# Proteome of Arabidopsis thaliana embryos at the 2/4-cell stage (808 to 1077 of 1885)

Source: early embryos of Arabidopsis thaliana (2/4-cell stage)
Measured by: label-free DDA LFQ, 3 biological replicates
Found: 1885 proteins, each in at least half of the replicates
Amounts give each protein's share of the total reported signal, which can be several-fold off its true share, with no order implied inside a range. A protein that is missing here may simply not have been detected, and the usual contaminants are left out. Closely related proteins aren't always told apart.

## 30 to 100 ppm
ABC transporter B family member 15 (ABCB15) [Q9LHD1]
ABC transporter F family member 1 (ABCF1) [Q9FJH6]
Alanine--tRNA ligase (ALATS) [P36428]
DNA-(apurinic or apyrimidinic site) endonuclease (APE1L) [Q5XF07]
Calponin-like domain protein (At1g20970) [AT1G20970]
AT1G36390.1
Calcium-dependent lipid-binding family protein (At1g48090) [AT1G48090]
Probable 3-hydroxyisobutyrate dehydrogenase-like 2, mitochondrial (At1g71170) [Q9C991]
ceramide glucosyltransferase (At2g19880) [AT2G19880]
Uncharacterized protein At3g06530 (At3g06530) [Q9C8Z4]
At3g13230 (At3g13230) [AT3G13230]
Uncharacterized protein At4g02480 (At4g02480) [AT4G02480]
(thale cress) hypothetical protein (At4g29480) [AT4G29480]
V-SNARE coiled-coil homology domain-containing protein (At5g05570) [AT5G05570]
Eukaryotic translation initiation factor 4C (At5g35680) [AT5G35680]
Cardiolipin synthase (CMP-forming) (CLS) [Q93YW7]
Calcium-dependent protein kinase 3 (CPK3) [Q42479]
Flavonoid 3'-monooxygenase (CYP75B1) [Q9SD85]
YTH domain-containing protein ECT3 (ECT3) [F4K1Z0]
Eukaryotic translation initiation factor 6-2 (EIF6-2) [Q9M060]
Chorismate synthase, chloroplastic (EMB1144) [P57720]
Pentatricopeptide repeat-containing protein At3g49240, mitochondrial (EMB1796) [Q9M3A8]
Early nodulin-like protein 14 (ENODL14) [Q9SK27]
Early nodulin-like protein 15 (ENODL15) [Q9SZ51]
Peptidyl-prolyl cis-trans isomerase FKBP15-2 (FKBP15-2) [Q38936]
Fasciclin-like arabinogalactan protein 10 (FLA10) [Q9LZX4]
NADH dehydrogenase [ubiquinone] iron-sulfur protein 4, mitochondrial (FRO1) [Q9FJW4]
Glutamine synthetase cytosolic isozyme 1-1 (GLN1-1) [Q56WN1]
Peroxisomal (S)-2-hydroxyacid oxidase GLO3 (GLO3) [Q24JJ8]
Glycosylinositol phosphorylceramide mannosyl transferase 1 (GMT1) [Q9LY62]
Hypersensitive-induced response protein 4 (HIR4) [Q9FHM7]
Isocitrate dehydrogenase [NAD] regulatory subunit 1, mitochondrial (IDH1) [Q8LFC0]
Methyl-CpG-binding domain-containing protein 10 (MBD10) [Q9XI36]
Enoyl-[acyl-carrier-protein] reductase [NADH], chloroplastic (MOD1) [Q9SLA8]
NADH dehydrogenase [ubiquinone] iron-sulfur protein 3 (NAD9) [Q95748]
Protein NRT1/ PTR FAMILY 5.10 (NPF5.10) [Q0WP01]
Protein OBERON 3 (OBE3) [Q94B71]
Pentatricopeptide repeat-containing protein At3g24000, mitochondrial (PCMP-H87) [Q9LIQ7]
Pyrophosphate--fructose 6-phosphate 1-phosphotransferase subunit alpha 1 (PFP-ALPHA1) [Q9SYP2]
Peroxiredoxin-2F, mitochondrial (PRXIIF) [Q9M7T0]
U-box domain-containing protein 4 (PUB4) [O22193]
Adenylosuccinate synthetase, chloroplastic (PURA) [Q96529]
DEAD-box ATP-dependent RNA helicase 51 (RH51) [Q9LIH9]
Large ribosomal subunit protein uL13x (RPL13AC) [Q9SVR0]
Large ribosomal subunit protein eL34x (RPL34C) [Q9LJW6]
Small ribosomal subunit protein bS20c (RPS20) [Q9ASV6]
Small ribosomal subunit protein eS28x (RPS28C) [P34789]
Reticulon-like protein B1 (RTNLB1) [Q9SUR3]
Protein SWEETIE (SWEETIE) [F4HRS2]
Splicing factor U2af small subunit B (U2AF35B) [Q9FMY5]

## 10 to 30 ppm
Katanin p60 ATPase-containing subunit A1 (AAA1) [Q9SEX2]
Acetyl-CoA carboxylase 1 (ACC1) [Q38970]
Protein argonaute 2 (AGO2) [Q9SHF3]
ATPase 11, plasma membrane-type (AHA11) [Q9LV11]
Auxin-induced in root cultures protein 12 (AIR12) [Q94BT2]
THO complex subunit 4A (ALY1) [Q8L773]
THO complex subunit 4B (ALY2) [Q8L719]
THO complex subunit 4D (ALY4) [Q6NQ72]
Leucine--tRNA ligase, cytoplasmic (At1g09620) [F4I116]
Pre-mRNA-processing factor 17 (At1g10580) [AT1G10580]
At1g10590/F20B24_1 (At1g10590) [AT1G10590]
Protein SDA1 (At1g13160) [AT1G13160]
Transmembrane emp24 domain-containing protein p24delta7 (At1g14010) [Q8GYG1]
Semialdehyde dehydrogenase family protein (At1g14810) [AT1G14810]
Translation initiation factor IF-2, chloroplastic (At1g17220) [Q9SHI1]
Uncharacterized protein (At1g18850) [AT1G18850]
AT1G24800.1
Glycine--tRNA ligase, mitochondrial 1 (At1g29880) [O23627]
AT1G42470.1
Nucleolar GTP-binding protein 1 (At1g50920) [Q9C6I8]
(thale cress) hypothetical protein (At1g55680) [AT1G55680]
Small ribosomal subunit protein mS78 (rPPR3a) (At1g55890) [Q9LG23]
CwfJ-like family protein (At1g56290) [AT1G56290]
Beta-ketoacyl-[acyl-carrier-protein] synthase III, chloroplastic (At1g62640) [P49243]
AT1G67630.1
At1g77550 (At1g77550) [AT1G77550]
Elongation factor 1-delta 2 (At2g18110) [Q9SI20]
At2g19385 (At2g19385) [AT2G19385]
Gls protein (DUF810) (At2g20010) [AT2G20010]
ATP-dependent helicase family protein (At2g28240) [AT2G28240]
Cupin type-1 domain-containing protein (At2g28680) [AT2G28680]
Probable protein phosphatase 2C 25 (At2g30020) [O80871]
NADH dehydrogenase [ubiquinone] 1 alpha subcomplex subunit 13-B (At2g33220) [O49313]
(thale cress) hypothetical protein (At2g35605) [AT2G35605]
Large ribosomal subunit protein mL102 (rPPR5) (At2g37230) [Q9ZUU3]
Endoglucanase 12 (At2g44540) [O64889]
ATP synthase E chain (At3g01130) [AT3G01130]
Small acidic-like protein (At3g02220) [AT3G02220]
ARM repeat superfamily protein (At3g08943) [AT3G08943]
AT3G11450.1
Large ribosomal subunit protein uL10c (At3g12370) [AT3G12370]
Pentatricopeptide repeat-containing protein At3g15590, mitochondrial (At3g15590) [Q9LRP6]
Clavaminate synthase-like protein At3g21360 (At3g21360) [Q9LIG0]
Uncharacterized protein At3g23325 (At3g23325) [Q9LW64]
AT3g27050/MOJ10_14 (At3g27050) [AT3G27050]
Transcriptional regulator ATRX (At3g52240) [AT3G52240]
Uncharacterized protein (At3g61670) [AT3G61670]
Pentatricopeptide repeat-containing protein At4g01990, mitochondrial (At4g01990) [Q93WC5]
AT4g12340/T4C9_180 (At4g12340) [AT4G12340]
Methionine--tRNA ligase, cytoplasmic (At4g13780) [Q9SVN5]
Pentatricopeptide repeat-containing protein At4g14190, chloroplastic (At4g14190) [O23278]
F-box protein At4g18380 (At4g18380) [O49508]
Small nuclear ribonucleoprotein-associated protein (At4g20440) [AT4G20440]
AT4g30010/F6G3_40 (At4g30010) [AT4G30010]
P-loop containing nucleoside triphosphate hydrolases superfamily protein (At4g30100) [AT4G30100]
Uncharacterized protein AT4g32920 (At4g32920) [AT4G32920]
Uncharacterized protein (At4g35980) [AT4G35980]
(thale cress) hypothetical protein (At5g04600) [AT5G04600]
Cell division related protein-like (At5g06110) [AT5G06110]
AT5G09840.1
ER membrane protein complex subunit 4 (At5g10780) [AT5G10780]
AT5G19820.1
Glutamate--tRNA ligase, cytoplasmic (At5g26710) [O82462]
Small ribosomal subunit protein mS33 (At5g44710) [AT5G44710]
ATP synthase subunit delta', mitochondrial (At5g47030) [Q96252]
AT5G48650.1
Uncharacterized protein At5g51950 (At5g51950) [AT5G51950]
DUF7725 domain-containing protein (At5g53620) [AT5G53620]
AT5G57960.1
NAD-dependent epimerase/dehydratase domain-containing protein (At5g58490) [AT5G58490]
Probable methyltransferase PMT26 (At5g64030) [Q8L7V3]
Nuclear protein-like (At5g64270) [AT5G64270]
AT5G66920.1
Autophagy-related protein 18h (ATG18H) [Q8H1Q5]
Chaperone protein dnaJ 13 (ATJ13) [Q39079]
Beta carbonic anhydrase 4 (BCA4) [Q94CE4]
Brefeldin A-inhibited guanine nucleotide-exchange protein 2 (BIG2) [Q9LZX8]
BTB/POZ and MATH domain-containing protein 4 (BPM4) [Q9SRV1]
Mitotic checkpoint protein BUB3.1 (BUB3.1) [Q9LJN8]
Copper chaperone for superoxide dismutase, chloroplastic/cytosolic (CCS) [Q9LD47]
Cell division cycle 5-like protein (CDC5) [P92948]
NADH dehydrogenase [ubiquinone] 1 beta subcomplex subunit 9 (CIB22) [Q945M1]
Alkaline/neutral invertase CINV1 (CINV1) [Q9LQF2]
Clathrin light chain 2 (CLC2) [O04209]
Chaperone protein ClpC2, chloroplastic (CLPC2) [Q9SXJ7]
31 kDa ribonucleoprotein, chloroplastic (CP31A) [Q04836]
Chaperonin 60 subunit beta 3, chloroplastic (CPN60B3) [C0Z361]
Cold shock domain-containing protein 3 (CSP3) [Q94C69]
Cytochrome c1 1, heme protein, mitochondrial (CYC1-1) [Q9LK29]
Cyanate hydratase (CYN) [O22683]
Peptidyl-prolyl cis-trans isomerase CYP18-3 (CYP18-3) [P34790]
Cytochrome P450 77A4 (CYP77A4) [Q9LZ31]
Cytochrome b5 isoform B (CYTB5-B) [O48845]
Cytochrome c-1 (CYTC-1) [O23138]
LL-diaminopimelate aminotransferase, chloroplastic (DAP) [Q93ZN9]
Dicer-like protein 4 (DCL4) [P84634]
Protein decapping 5 (DCP5) [Q9C658]
DEK domain-containing chromatin-associated protein 3 (DEK3) [Q9SUA1]
DNA (cytosine-5)-methyltransferase 1 (DMT1) [P34881]
DNA polymerase II subunit B3-1 (DPB3-1) [Q9LN09]
Probable rRNA-processing protein EBP2 homolog (EBP2) [Q9LUJ5]
YTH domain-containing protein ECT1 (ECT1) [Q3MK94]
Eukaryotic translation initiation factor isoform 4G-1 (EIF(ISO)4G1) [Q93ZT6]
Eukaryotic translation initiation factor isoform 4G-2 (EIF(ISO)4G2) [O82233]
Eukaryotic translation initiation factor 2 subunit alpha (EIF2A) [Q9FE78]
Eukaryotic translation initiation factor 4E-1 (EIF4E1) [O23252]
Early nodulin-like protein 3 (ENODL3) [F4JL85]
CAAX prenyl protease 1 homolog (FACE1) [Q8RX88]
Oleoyl-acyl carrier protein thioesterase 2, chloroplastic (FATA2) [Q9SV64]
Formate dehydrogenase, chloroplastic/mitochondrial (FDH1) [Q9S7E4]
Ferritin-4, chloroplastic (FER4) [Q9S756]
Flowering locus K homology domain (FLK) [Q9SR13]
Probable galacturonosyltransferase 4 (GAUT4) [Q93ZX7]
Nuclear pore complex protein GP210 (GB210) [F4KHD8]
Probable glutamyl endopeptidase, chloroplastic (GEP) [Q8VZF3]
Chaperone protein dnaJ GFA2, mitochondrial (GFA2) [Q8GWW8]
14-3-3-like protein GF14 phi (GRF4) [P46077]
Glutaredoxin-C4 (GRXC4) [Q8LFQ6]
LRR receptor-like serine/threonine-protein kinase GSO2 (GSO2) [Q9FIZ3]
Transcription factor GTE5, chloroplastic (GTE5) [Q8H1D7]
Histone deacetylase HDT2 (HDT2) [Q56WH4]
Hypersensitive-induced response protein 2 (HIR2) [Q9CAR7]
Chloroplastic import inner membrane translocase subunit HP30-1 (HP30-1) [Q9SCK3]
Heat shock protein 90-3 (HSP90-3) [P51818]
Protein HOTHEAD (HTH) [Q9S746]
Intermediate cleaving peptidase 55, mitochondrial (ICP55) [F4HZG9]
Protein ILITYHIA (ILA) [F4I893]
2-isopropylmalate synthase 1, chloroplastic (IPMS1) [Q9LPR4]
Inositol-3-phosphate synthase isozyme 1 (IPS1) [P42801]
Lysine-specific demethylase JMJ25 (JMJ25) [Q9SSE9]
Lysine-specific demethylase JMJ27 (JMJ27) [Q8VYB9]
Lysine-specific histone demethylase 1 homolog 3 (LDL3) [F4JLS1]
Chlorophyll a-b binding protein CP26, chloroplastic (LHCB5) [Q9XF89]
Non-specific lipid-transfer protein 6 (LTP6) [Q9LDB4]
Probable E3 ubiquitin-protein ligase LUL2 (LUL2) [Q9LFH6]
Multiple C2 domain and transmembrane region protein 10 (MCTP10) [O64492]
Mitochondrial Rho GTPase 1 (MIRO1) [Q8RXF8]
Pre-mRNA-splicing factor SPF27 homolog (MOS4) [Q949S9]
Mitochondrial pyruvate carrier 1 (MPC1) [Q949R9]
MA3 DOMAIN-CONTAINING TRANSLATION REGULATORY FACTOR 1 (MRF1) [Q94BR1]
MA3 DOMAIN-CONTAINING TRANSLATION REGULATORY FACTOR 2 (MRF2) [O80548]
5-methyltetrahydropteroyltriglutamate--homocysteine methyltransferase 3, chloroplastic (MS3) [Q0WNZ5]
N-terminal acetyltransferase A complex auxiliary subunit NAA15 (NAA15) [Q8VZM1]
NADP-dependent malic enzyme 2 (NADP-ME2) [Q9LYG3]
Protein NAP1 (NAP1) [Q5S2C4]
Nucleosome assembly protein 1;3 (NAP1;3) [Q94K07]
Neutral ceramidase 2 (NCER2) [Q304B9]
Glycylpeptide N-tetradecanoyltransferase 1 (NMT1) [Q9LTR9]
DNA-directed RNA polymerases II and IV subunit 5A (NRPB5A) [O81098]
Outer envelope pore protein 16-1, chloroplastic (OEP161) [Q9ZV24]
Oxysterol-binding protein-related protein 3C (ORP3C) [Q93Y40]
Probable dolichyl-diphosphooligosaccharide--protein glycosyltransferase subunit 3B (OST3B) [Q9SYB5]
Dolichyl-diphosphooligosaccharide--protein glycosyltransferase 48 kDa subunit (OST48) [Q944K2]
Patellin-1 (PATL1) [Q56WK6]
Phenylcoumaran benzylic ether reductase 1 (PCBER1) [Q9T030]
Pentatricopeptide repeat-containing protein At2g27610 (PCMP-H60) [Q9ZUW3]
Proliferating cellular nuclear antigen 1 (PCNA) [Q9M7Q7]
6-phosphogluconate dehydrogenase, decarboxylating 2 (PGD2) [Q9FWA3]
Phosphoglycerate kinase 1, chloroplastic (PGK1) [Q9LD57]
Probable 6-phosphogluconolactonase 5 (PGL5) [Q8LEV7]
2,3-bisphosphoglycerate-independent phosphoglycerate mutase 1 (PGM1) [O04499]
Small ribosomal subunit protein mL104 (rPPR9) (PNM1) [Q9FME4]
Polyribonucleotide nucleotidyltransferase 2, mitochondrial (PNP2) [Q9S7G6]
DNA polymerase delta small subunit (POLD2) [O48520]
Serine/threonine-protein phosphatase PP2A-3 catalytic subunit (PP2A3) [Q07100]
PRA1 family protein B2 (PRA1B2) [Q9SIY7]
Pre-mRNA-processing factor 19 homolog 2 (PRP19B) [O22785]
Pre-mRNA-processing factor 39-2 (PRP39-2) [F4KHG8]
Pre-mRNA-processing-splicing factor 8A (PRP8A) [Q9SSD2]
Photosystem I reaction center subunit IV A, chloroplastic (PSAE1) [Q9S831]
Protein PSK SIMULATOR 1 (PSI1) [Q9XID5]
Mitochondrial uncoupling protein 1 (PUMP1) [O81845]
Pseudouridine-5'-phosphate glycosidase (PUMY) [Q84K35]
Vesicle-associated protein 1-2 (PVA12) [Q9SHC8]
DNA polymerase zeta processivity subunit (REV7) [Q94FL5]
DEAD-box ATP-dependent RNA helicase 7 (RH7) [Q39189]
Rho-N domain-containing protein 1, chloroplastic (RHON1) [Q94K75]
Large ribosomal subunit protein uL1c (RPL1) [Q9LY66]
Large ribosomal subunit protein eL18z (RPL18A) [O22254]
Large ribosomal subunit protein eL20x (RPL18AC) [Q9LUD4]
Probable ribosome biogenesis protein RLP24 (RPL24C) [O22165]
Dolichyl-diphosphooligosaccharide--protein glycosyltransferase subunit 2 (RPN2) [Q93Z16]
26S proteasome non-ATPase regulatory subunit 11 homolog (RPN6) [Q9LP45]
26S proteasome non-ATPase regulatory subunit 13 homolog A (RPN9A) [Q8RWF0]
Large ribosomal subunit protein P1z (RPP1B) [O23095]
Small ribosomal subunit protein uS11x (RPS14C) [P42036]
Serine/arginine-rich splicing factor RS2Z33 (RS2Z33) [Q8VYA5]
Serine/arginine-rich splicing factor RS31 (RS31) [P92964]
Protein SHORT ROOT IN SALT MEDIUM 1 (RSA1) [F4IS91]
Stearoyl-[acyl-carrier-protein] 9-desaturase 5, chloroplastic (S-ACP-DES5) [Q9M879]
Coiled-coil domain-containing protein SCD2 (SCD2) [Q8RWD5]
Serine/arginine-rich SC35-like splicing factor SCL30 (SCL30) [Q8L3X8]
Serine/arginine-rich SC35-like splicing factor SCL30A (SCL30A) [Q9LHP2]
Scarecrow-like protein 5 (SCL5) [Q8H125]
Protein transport protein SEC13 homolog B (SEC13B) [O64740]
Serine hydroxymethyltransferase 3, chloroplastic (SHM3) [Q94JQ3]
Assimilatory sulfite reductase (ferredoxin), chloroplastic (SIR) [Q9LZ66]
24-methylenesterol C-methyltransferase 2 (SMT2) [Q39227]
Paired amphipathic helix protein Sin3-like 5 (SNL5) [Q9XIE1]
Sister chromatid cohesion 1 protein 3 (SYN3) [Q9FQ19]
Asparagine--tRNA ligase, cytoplasmic 1 (SYNC1) [Q9SW96]
Protein TIC110, chloroplastic (TIC110) [Q8LPR9]
Eukaryotic translation initiation factor 3 subunit F (TIF3F1) [O04202]
Mitochondrial import inner membrane translocase subunit TIM23-2 (TIM23-2) [Q38820]
Serine/threonine-protein kinase TIO (TIO) [Q2QAV0]
TIP41-like protein (TIP41L) [Q8VXY4]
Transmembrane 9 superfamily member 1 (TMN1) [Q940G0]
Transmembrane 9 superfamily member 12 (TMN12) [F4JRE0]
DNA topoisomerase 2 (TOP2) [P30182]
Tripeptidyl-peptidase 2 (TPP2) [F4JVN6]
Tryptophan synthase alpha chain (TRPA1) [O22765]
Threonine synthase 1, chloroplastic (TS1) [Q9S7B5]
Tryptophan synthase beta chain 1, chloroplastic (TSB1) [P14671]
Oligouridylate-binding protein 1A (UBP1A) [Q9SYG4]
Villin-1 (VLN1) [O81643]
Villin-3 (VLN3) [O81645]
Serine/threonine-protein kinase VPS15 (VPS15) [Q9M0E5]
Probable WRKY transcription factor 21 (WRKY21) [O04336]
Myosin-5 (XI-1) [Q39160]
Probable metal-nicotianamine transporter YSL7 (YSL7) [Q9SHY2]